== Chlamydomonas reinhardtii GWD1 (R1 Protein, alpha-glucan water dikinase___(1 of 1) K08244 - alpha-glucan, water dikinase (E2.7.9.4)) ==

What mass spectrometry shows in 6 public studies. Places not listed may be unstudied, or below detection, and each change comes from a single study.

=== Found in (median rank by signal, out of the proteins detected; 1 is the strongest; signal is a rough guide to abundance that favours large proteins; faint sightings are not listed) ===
  cultured cells; rank 890 of 2800 (5 studies, 460 to 1200)

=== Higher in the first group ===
  0.2 M NaCl for 18 h vs time-matched control without added NaCl — cultures of Chlamydomonas reinhardtii low-starch strain CC-4325 sta1-1 grown in TAP medium — 1.3-fold (n=2)

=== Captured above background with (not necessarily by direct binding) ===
  HA-tagged uS3 pull-down (chloramphenicol) vs wild-type untagged control pull-down — anti-HA pull-downs from Chlamydomonas reinhardtii cells — 29-fold (n=3)

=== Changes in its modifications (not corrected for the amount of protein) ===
  S387 phosphorylation (CHLRE_07g319300v5): high light for 24 h vs normal light — Chlamydomonas reinhardtii cells grown photoautotrophically in TP medium (strains CC-124, CC-125 and CC-4375 IFT46::YFP) — 2.1-fold lower (n=12)